## ptgfrna Prostaglandin F2 receptor inhibitor, Danio rerio

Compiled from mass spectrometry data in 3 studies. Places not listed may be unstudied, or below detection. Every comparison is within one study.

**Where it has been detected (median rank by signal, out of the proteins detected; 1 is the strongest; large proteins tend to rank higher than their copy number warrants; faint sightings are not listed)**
• larva  no. 2500 of 6000 (1 study)
• liver  no. 3100 of 5200 (1 study)
• PAC2 cells  no. 4300 of 6400 (1 study)

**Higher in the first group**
• day 28 (late stationary phase) vs day 4 (early exponential phase) — zebrafish PAC2 embryonic cell line cultured cells — 1.9× (n=3)
• day 18 (early stationary phase) vs day 7 (mid-exponential phase) — zebrafish PAC2 embryonic cell line cultured cells — 1.5× (n=3)